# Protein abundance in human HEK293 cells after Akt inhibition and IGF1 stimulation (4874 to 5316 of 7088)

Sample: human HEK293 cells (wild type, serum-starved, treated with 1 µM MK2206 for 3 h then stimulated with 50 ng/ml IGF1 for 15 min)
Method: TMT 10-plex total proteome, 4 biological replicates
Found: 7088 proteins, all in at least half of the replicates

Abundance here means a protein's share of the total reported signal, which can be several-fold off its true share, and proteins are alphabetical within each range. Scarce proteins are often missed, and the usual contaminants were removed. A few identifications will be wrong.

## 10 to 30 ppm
ABCB6
ABL2
ABRAXAS1
ACAD10
ACOT13
ACOT8
ACP6
ACTR6
ADAM15
ADAM17
ADCY9
ADNP2
AGAP1
AKAP10
ALDH1A2
ALDH1L2
ALKBH2
AMDHD2
ANKRD13A
ANKRD40
ANKRD44
AP3M2
APBB1
APTX
ARB2A
ARHGAP21
ARL1
ARL15
ARL6
ASB6
ATF7
ATG5
ATP5MJ
ATP6V1F
ATXN1L
ATXN7L3B
AVL9
BANP
BBC3
BCAS3
BCKDK
BCL2L13
BET1
BID
BIRC5
BLOC1S5
BLTP3A
BNIP2
BPGM
BRCA1
BRMS1
BTN2A1
BUB1
C15orf39
C2orf49
CACUL1
CALCOCO2
CAMK4
CAMKK2
CAMKMT
CAMSAP3
CANT1
CAVIN1
CCDC85C
CCN3
CCNL1
CD46
CD63
CD81
CD9
CDCA2
CDK17
CDK19
CDT1
CENPP
CEP128
CEP170B
CEP250
CHCHD1
CHCHD4
CHKA
CHML
CIAO2A
CKS2
CLASRP
CLCN7
CLPTM1L
CNTRL
COL14A1
COMMD2
COQ8B
CPNE8
CRELD2
CRTC1
CRTC2
CTU1
CYB5A
CYBA
CYP20A1
D2HGDH
DACH1
DCAF16
DCTN5
DEAF1
DENND4C
DHRS2
DHTKD1
DIPK2A
DLG3
DOT1L
DPYD
DSCC1
DYM
ECE1
ECSIT
EDEM3
EFNB1
EFR3A
ELP5
EME1
EVPL
EXOG
FADD
FAM120C
FAM162A
FAR1
FASTKD1
FBXL18
FBXO11
FBXO30
FCHSD2
FIGNL1
FKBPL
FOXK2
FPGT
FSTL1
GALK2
GCC1
GDE1
GDPGP1
GGA3
GHDC
GKAP1
GLIPR2
GNG10
GNPDA2
GOLGA1
GON4L
GORASP1
GPCPD1
GRN
GSE1
GSTCD
GTF2A1
H6PD
HDAC5
HDAC8
HECTD4
HERC1
HIF1AN
HINT2
HINT3
HSCB
HSP90AB2P
ICE2
IGSF3
IKZF5
INPP5F
INTS5
ISOC2
ITGA1
ITPR1
JADE3
JTB
KBTBD6/KBTBD7
KCTD9
KDSR
KIAA1586
KIF1A
KLF3
KLHL12
KLHL42
KYAT1
LAMTOR3
LDLRAP1
LEF1
LENG9
LIN37
LIN7A
LIPA
LLPH
LMBRD2
LRCH1
LRIG2
LRRC42
LRRC8C
LSM11
MAGI1
MALSU1
MALT1
MAN2C1
MAOB
MAP4K3
MAVS
MBTD1
MCM10
MED15
MED18
MIB1
MIF4GD
MINDY3
MIS18BP1
MLST8
MND1
MOB2
MOCS2
MOSPD2
MPC1
MRPL55
MRPS14
MTFR1L
MTMR14
MTPN
NAF1
NDRG2
NDUFA11
NDUFA3
NDUFB1
NFAT5
NFATC4
NFU1
NHEJ1
NIN
NISCH
NKIRAS2
NME6
NPAT
NPEPL1
NUBP1
NUCB2
NUP42
OBI1
OPA3
P3H4
PAIP2
PARS2
PAX6
PCBD2
PCGF1
PCIF1
PDE6D
PDE7A/PDE7B
PDF
PDK1
PDLIM2
PEX19
PEX3
PFDN4
PFKFB2
PHACTR2
PIGA
PISD
PKN3
PLEKHF2
PLEKHM2
PLGRKT
PLPP3
PLSCR1
PNKD
PODXL
POLR2J/POLR2J3/POLR2J2
POP7
PPFIA3
PPP3CB
PPP6R2
PRDM10
PRDM15
PRDM2
PRKAB1
PRKCE/PRKCH
PRKD3
PRMT7
PROCR
PSMG4
PSTPIP2
PTDSS2
PTGR1
PTPN12
PTPRK
PTTG1/PTTG2
PUS7L
QPCTL
RAB11FIP2
RAB11FIP5
RAB22A
RAB31
RAB39A
RAB3IP
RAB6B
RAB8B
RAC3
RAD1
RAD51
RAD51AP1
RAD9A
RADIL
RALB
RAMAC
RANBP10
RANGRF
RASA1
RECQL4
RERE
REXO1
RFK
RFLNB
RFXAP
RILPL1
RINT1
RIOK2
RMND5A
RNF121/RNF175
RNF126
RNF34
RNF5
RNF7
RPAIN
RPP14
RPP25L
RPP40
RPS6KB1
RRAGA/RRAGB
RWDD4
SCFD2
SCLT1
SDF2L1
SELENOO
SENP2
SEPTIN3
SEPTIN6
SERINC1
SESN1
SFXN4
SGF29
SGO1
SGPP1
SGTB
SH3PXD2A
SHC1
SIK3
SIN3B
SINHCAF
SIRT3
SIVA1
SKA1
SLAIN1
SLC19A1
SLC25A15
SLC25A21
SLC30A1
SLC37A4
SLC38A2
SLC39A10
SLC39A11
SLC5A3
SNCB
SNUPN
SNX18
SNX8
SP100
SP4
SQLE
SRXN1
SSBP3
STAT2
STXBP5
SUDS3
SUPT20H
SURF4
SYF2
SYNGR1
SYVN1
TAF5L
TANC1
TAP1
TBC1D17
TBC1D5
TEFM
TMEM106B
TMEM167A
TMEM179B
TMEM19
TMEM230
TMEM245
TMOD1
TNFSF13B
TNRC18
TOP3A
TPBG
TPPP
TRAF6
TRAPPC12
TRAPPC2L
TRIM11
TRIM27
TRIM4
TRIM41
TRIM56
TSEN2
TSPAN3
TSPAN6
TSSC4
TTI2
TTL
TWNK
TXN2
UBE2C
UBE2D1/UBE2D4
UBE2E1
UBP1
UBQLN4
UGGT2
UPF3A
USE1
USF2
USP46
VKORC1
VMP1
VPS39
WASHC3
WDR87
WEE1
XRCC3
ZBTB8OS
ZDHHC5
ZFAND6
ZFYVE9
ZKSCAN8
ZNF428
ZNF444
ZNF787
ZNF92
ZZZ3